## VIT_15s0046g02040 CAAX prenyl protease, Vitis vinifera [D7UCF7]

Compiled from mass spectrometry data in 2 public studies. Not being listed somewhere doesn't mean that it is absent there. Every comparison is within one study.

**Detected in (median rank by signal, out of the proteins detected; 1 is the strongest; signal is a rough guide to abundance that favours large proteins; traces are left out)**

  berry skin — #330 of 1000 (1 study)
  berry skin (Vitis vinifera with Vitis berlandieri with Vitis riparia) — #440 of 1000 (1 study)
  berry skin (Vitis vinifera with Vitis labrusca) — #500 of 820 (1 study)
  young leaf (Vitis vinifera with Grapevine red blotch virus) — #1000 of 2400 (1 study)
  leaf — #1400 of 2900 (1 study)
  leaf petiole — #1800 of 3900 (1 study)
  leaf (Vitis vinifera with Grapevine red blotch virus) — #1600 of 3000 (1 study)
  leaf petiole (Vitis vinifera with Grapevine red blotch virus) — #1900 of 4000 (1 study)
  young leaf — #1600 of 2400 (1 study)